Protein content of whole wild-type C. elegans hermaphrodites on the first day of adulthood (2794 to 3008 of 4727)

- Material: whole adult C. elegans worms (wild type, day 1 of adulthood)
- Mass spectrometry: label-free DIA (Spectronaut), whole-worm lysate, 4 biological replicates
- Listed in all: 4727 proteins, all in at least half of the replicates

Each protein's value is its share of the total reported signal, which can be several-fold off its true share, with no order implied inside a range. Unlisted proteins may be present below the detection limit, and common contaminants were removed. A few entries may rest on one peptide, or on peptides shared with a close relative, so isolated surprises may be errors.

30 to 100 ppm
gene,protein name
5N226,Putative low density lipoprotein receptor associated protein (37.4 kD)
abhd-11.2,ABHydrolase Domain containing homolog
acdh-13,Acyl CoA DeHydrogenase
add-2,Adducin-related protein 2
agt-1,AlkylGuanine DNA alkylTransferase
apg-1,"AdaPtin, Gamma chain (Clathrin associated complex)"
atgp-2,Amino acid Transporter GlycoProtein subunit
ath-1,Acyl protein THioesterase family
B0205.8,TFG domain-containing protein
B0280.9,U3 small nucleolar RNA-associated protein 18 homolog
bas-1,Biogenic Amine Synthesis related
blos-2,Biogenesis of lysosome-related organelles complex 1 subunit 2
bpnt-1,"3'(2'), 5'-BisPhosphate NucleoTidase 1 homolog"
byn-1,Uncharacterized protein byn-1
C01A2.4,Charged multivesicular body protein 2b
C03A3.2,Transmembrane protein 104 homolog
C04H5.1,Multifunctional methyltransferase subunit TRM112-like protein
C05D9.9,TransThyretin-Related family domain
C06B3.6,DUF3444 domain-containing protein
C09G9.1,GtrA-like protein domain-containing protein
C13B7.6,Uncharacterized protein
C15H9.4,Transmembrane and coiled-coil domains protein 2
C16C2.4,BSD domain-containing protein
C18C4.5,GRIP domain-containing protein
C23H3.3,K Homology domain-containing protein
C27B7.5,CCHC-type domain-containing protein
C27F2.4,Methyltransferase BUD23
C34B2.5,TPR_REGION domain-containing protein
C34H4.1,Amine oxidase
C35D10.6,NADP-dependent oxidoreductase domain-containing protein
C36E6.1,K Homology domain-containing protein
C39D10.8,DUF4440 domain-containing protein
C40H1.7,Fungal lipase-type domain-containing protein
C44C10.9,CX domain-containing protein
C50D2.7,Probable ADP-dependent glucokinase
C50F4.1,CHK kinase-like domain-containing protein
C52B9.4,GOST seven transmembrane domain-containing protein
C53B7.3,DUF7107 domain-containing protein
catp-8,Probable manganese-transporting ATPase catp-8
cdr-1,CaDmium Responsive
CELE_F10E7.6,Uncharacterized protein
CELE_F13D12.5,Transmembrane protein
CELE_F13H8.3,Inosine/uridine-preferring nucleoside hydrolase domain-containing protein
CELE_F26G1.5,Domain of unknown function DB domain-containing protein
CELE_F30A10.14,Saposin B-type domain-containing protein
CELE_F37H8.3,HAD family phosphatase
CELE_F38B6.4,Trifunctional purine biosynthetic protein adenosine-3
CELE_F41B4.1,ZM domain-containing protein
CELE_F42A10.7,MD-2-related lipid-recognition domain-containing protein
CELE_F42F12.4,"1,2-dihydroxy-3-keto-5-methylthiopentene dioxygenase"
CELE_F49C12.7,CHK kinase-like domain-containing protein
CELE_F53F1.3,NADP-dependent oxidoreductase domain-containing protein
CELE_F53F4.16,Uncharacterized protein
CELE_F55F8.2,ATP-dependent RNA helicase
CELE_F56C9.7,DUF19 domain-containing protein
CELE_H14E04.2,Winged helix-turn-helix domain-containing protein
CELE_H27A22.1,Glutaminyl-peptide cyclotransferase
CELE_K07C11.4,Carboxylic ester hydrolase
CELE_K10C3.5,Elongation factor-like 1
CELE_M01E11.2,Beta-catenin-like protein 1 N-terminal domain-containing protein
CELE_R09F10.1,Papain family cysteine protease
CELE_R119.3,"DeHydrogenases, Short chain"
CELE_R11G1.6,C2 domain-containing protein
CELE_R148.5,PID domain-containing protein
CELE_T06D8.9,Store-operated calcium entry-associated regulatory factor
CELE_T07C4.3,ANK_REP_REGION domain-containing protein
CELE_T14B4.2,"28S ribosomal protein S18c, mitochondrial"
CELE_T20D3.3,CHCH domain-containing protein
CELE_T21F4.1,Uncharacterized protein
CELE_T22B11.4,Protein kinase domain-containing protein
CELE_T23G11.7,Vacuolar protein sorting-associated protein VTA1 homolog
CELE_T28C6.7,Kinesin motor domain-containing protein
CELE_W02D7.5,aralkylamine N-acetyltransferase
CELE_W05F2.6,RRM domain-containing protein
CELE_W07E6.2,NLE domain-containing protein
CELE_Y12A6A.1,TPM domain-containing protein
CELE_Y37E11B.5,tRNA-dihydrouridine(47) synthase
CELE_Y48C3A.3,Failed axon connections homolog
CELE_Y4C6B.7,Activin_recp domain-containing protein
CELE_Y57G11C.43,Protein KTI12 homolog
CELE_Y59A8B.8,Gamma-soluble NSF attachment protein
CELE_Y62E10A.6,"NADPH:adrenodoxin oxidoreductase, mitochondrial"
CELE_Y71H2AM.15,Actin interacting protein 3-like C-terminal domain-containing protein
CELE_Y71H2AM.20,Serine/threonine-protein phosphatase 2A activator
CELE_Y97E10AR.6,BSD domain-containing protein
CELE_ZC416.6,Peptidase M1 leukotriene A4 hydrolase/aminopeptidase C-terminal domain-containing protein
CELE_ZC434.9,ShKT domain-containing protein
CELE_ZK1128.7,SHSP domain-containing protein
CELE_ZK484.3,Histone H1
cid-1,Caffeine Induced Death (S. pombe Cid) homolog
clec-66,C-type LECtin
clh-1,Chloride channel protein
col-106,COLlagen
col-138,COLlagen
crh-1,CREB homolog crh-1
crld-1,Protein disulfide isomerase crld-1
csn-1,COP9 signalosome complex subunit 1
ctb-1,Cytochrome b
cyp-33c9,CYtochrome P450 family
dab-1,DAB (Drosophila disabled) homolog
dct-11,"DAF-16/FOXO Controlled, germline Tumor affecting"
dhfr-1,Putative dihydrofolate reductase
dis-3,Probable exosome complex exonuclease RRP44
dnj-10,DnaJ homolog dnj-10
dnj-30,DNaJ domain (Prokaryotic heat shock protein)
dyrb-1,Dynein light chain roadblock
eak-7,Enhancer of AKt-1 null
endu-1,Endoribonuclease endu-1
F10D7.3,Uncharacterized monothiol glutaredoxin F10D7.3
F44B9.8,Probable replication factor C subunit 5
F44E2.6,Probable methionine-R-sulfoxide reductase B
fnta-1,"FarNesylTransferase, Alpha subunit"
frm-4,FERM domain (Protein4.1-ezrin-radixin-moesin) family
glh-4,ATP-dependent RNA helicase glh-4
gly-4,Polypeptide N-acetylgalactosaminyltransferase 4
golg-4,GOLGi associated coiled-coil protein homolog
gpx-7,Glutathione peroxidase
grd-14,GRounDhog (Hedgehog-like family)
gst-33,Glutathione S-Transferase
haf-3,HAlF transporter (PGP related)
har-1,Hemiasterlin resistant protein 1
hipr-1,Huntington interacting protein related 1
hmgs-1,Hydroxymethylglutaryl-CoA synthase
hmt-1,Heavy metal tolerance factor 1
hpo-27,Maestro heat-like repeat-containing protein family member 1 homolog
hsp-16.2,Heat shock protein hsp-16.2
ipp-5,"Probable type I inositol 1,4,5-trisphosphate 5-phosphatase"
isy-1,Protein isy-1
klo-1,KLOtho (Mammalian aging-associated protein) homolog
lact-9,Beta-LACTamase domain containing
lec-11,Galectin
lect-2,Leukocyte cell-derived chemotaxin-2 homolog
let-268,Multifunctional procollagen lysine hydroxylase and glycosyltransferase
lpd-2,LiPid Depleted
lpin-1,LiPIN (Mammalian lipodystrophy associated) homolog
lrp-1,Low-density lipoprotein receptor-related protein
lst-4,Sorting nexin lst-4
mac-1,Protein mac-1
mans-3,"alpha-1,2-Mannosidase"
mboa-7,Membrane-bound acylglycerophosphatidylinositol O-acyltransferase mboa-7
mdt-15,Mediator of RNA polymerase II transcription subunit 15
metr-1,Probable methionine synthase
mmaa-1,"Methylmalonic aciduria type A homolog, mitochondrial"
mpdu-1,Mannose-P-dolichol utilization defect 1 protein homolog
mppa-1,Mitochondrial-processing peptidase subunit alpha
mppb-1,Mitochondrial-processing peptidase subunit beta
mrpl-19,Large ribosomal subunit protein bL19m
mrpl-22,"Mitochondrial Ribosomal Protein, Large"
mrpl-30,"Mitochondrial Ribosomal Protein, Large"
mrpl-4,"Mitochondrial Ribosomal Protein, Large"
mtx-2,Metaxin-2 homolog
mvb-12,MVB (Yeast MultiVesicular Body sorting factor) related
ndg-4,Transmembrane protein NDG-4
nduo-5,NADH-ubiquinone oxidoreductase chain 5
npp-24,Protein npp-24
npp-4,Nuclear Pore complex Protein
npp-5,Nuclear pore complex protein 5
nspd-5,"Nematode Specific Peptide family, group D"
nstp-10,GDP-fucose transporter
ntl-4,NOT-Like (Yeast CCR4/NOT complex component)
otub-3,OTUBain deubiquitylating protease homolog
par-1,Serine/threonine-protein kinase par-1
pcp-4,Prolyl Carboxy Peptidase like
phat-5,PHAryngeal gland Toxin-related
pmp-4,Peroxisomal Membrane Protein related
poml-3,PON (Paraoxonase) and MEC-6 Like
ppat-1,Amidophosphoribosyltransferase
pph-6,Serine/threonine-protein phosphatase 6 catalytic subunit
ppk-2,PIP Kinase
pptr-2,Protein Phosphatase 2A (Two A) Regulatory subunit
pqn-87,Prion-like-(Q/N-rich)-domain-bearing protein
prp-4,Yeast PRP (Splicing factor) related
pxl-1,Paxillin homolog 1
rab-14,RAB family
retr-1,Retrotransposon-like protein 1
riok-1,Serine/threonine-protein kinase RIO1
rpac-19,Probable DNA-directed RNA polymerases I and III subunit RPAC2
rskd-1,Ribosomal protein S6 Kinase Delta homolog
rskn-2,Putative ribosomal protein S6 kinase alpha-2
sac-1,SAC1 PIP phosphatase (Yeast Suppressor of ACtin) homolog
sec-16A.1,Protein transport protein sec-16A.1
sec-24.2,Yeast SEC homolog
sel-2,Putative neurobeachin homolog
sem-5,Sex muscle abnormal protein 5
set-29,SET (Trithorax/polycomb) domain containing
snb-2,SyNaptoBrevin related
snt-1,Synaptotagmin-1
spp-13,SaPosin-like Protein family
ssp-31,Sperm-specific class P protein 31
ssp-35,"Sperm Specific family, class P"
ssq-4,"Sperm-Specific family, class Q"
stc-1,STCH (Truncated HSP) family
syx-4,Putative syntaxin-4
syx-7,t-SNARE coiled-coil homology domain-containing protein
T23D8.3,Protein LTV1 homolog
tdp-1,Tar DNA-binding protein homolog 1
teg-1,Tumorous Enhancer of Glp-1(Gf)
tep-1,TEP (ThiolEster containing Protein)
tlk-1,Tousled-Like Kinase
trpp-3,Trafficking protein particle complex subunit 3 homolog
ubc-7,Probable ubiquitin-conjugating enzyme E2 7
ugt-12,UDP-GlucuronosylTransferase
ugt-31,UDP-GlucuronosylTransferase
ugt-48,Putative UDP-glucuronosyltransferase ugt-48
unc-1,Protein unc-1
unc-11,Phosphatidylinositol-binding clathrin assembly protein unc-11
unc-18,Acetylcholine regulator unc-18
vps-35,Vacuolar protein sorting-associated protein 35
vps-36,Related to yeast Vacuolar Protein Sorting factor
wago-4,Argonaute protein wago-4
wdr-46,WD repeat-containing protein 46
Y45G12B.2,Zinc finger protein-like 1 homolog
zen-4,Kinesin-like protein
zipt-11,"Zrt (ZRT), Irt-(IRT-) like Protein Transporter"
ZK632.4,Probable mannose-6-phosphate isomerase